## FLNC Filamin C, Equus caballus [A0A5F5PG69]

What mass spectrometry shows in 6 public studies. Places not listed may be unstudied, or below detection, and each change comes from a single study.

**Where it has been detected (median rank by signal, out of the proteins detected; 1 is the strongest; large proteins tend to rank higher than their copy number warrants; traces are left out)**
  right ventricle: #22 of 4600 (1 study)
  myofibroblasts: #29 of 3200 (1 study)
  left atrium: #54 of 3100 (3 studies, 22 to 160)
  left ventricle: #74 of 3600 (2 studies, 17 to 130)
  right atrium: #87 of 3900 (2 studies, 13 to 160)
  common digital extensor tendon: #600 of 3800 (1 study)
  deep digital flexor tendon: #610 of 3900 (1 study)
  superficial digital flexor tendon: #700 of 4600 (1 study)
  articular cartilage: #1700 of 3000 (1 study)

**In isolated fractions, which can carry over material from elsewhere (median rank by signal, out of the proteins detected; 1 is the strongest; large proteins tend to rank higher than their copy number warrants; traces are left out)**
  myofibroblasts, culture medium: #58 of 610 (1 study)
  co-culture, culture medium: #73 of 600 (1 study)